**MRPL17 (mitochondrial ribosomal protein L17), Equus caballus**

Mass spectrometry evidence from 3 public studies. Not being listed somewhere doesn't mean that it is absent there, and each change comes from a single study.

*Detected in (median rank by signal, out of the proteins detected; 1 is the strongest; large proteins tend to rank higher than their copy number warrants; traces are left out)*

left atrium — no. 1800 of 3500 (2 studies, 1400 to 2200)
left ventricle — no. 1900 of 3600 (2 studies, 1800 to 2000)
right ventricle — no. 2200 of 4600 (1 study)
right atrium — no. 2700 of 4800 (1 study)